## Dsor1 Dual specificity mitogen-activated protein kinase kinase dSOR1, Drosophila melanogaster

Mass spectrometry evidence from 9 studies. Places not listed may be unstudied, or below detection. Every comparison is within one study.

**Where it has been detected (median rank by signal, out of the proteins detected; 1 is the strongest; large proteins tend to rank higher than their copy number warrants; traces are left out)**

* preblastoderm embryo extract — rank 640 of 2500 (1 study)
* head — rank 2300 of 5300 (3 studies, 1800 to 2400)
* larva — rank 2600 of 5100 (2 studies, 2300 to 2900)
* prepupa — rank 3200 of 6900 (1 study)
* testis — rank 3200 of 5700 (1 study)
* S2R+ cells — rank 2800 of 4200 (1 study)

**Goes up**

* indirect flight muscles of adult Drosophila melanogaster; salm knockdown vs wild type: 1.7x (n=2)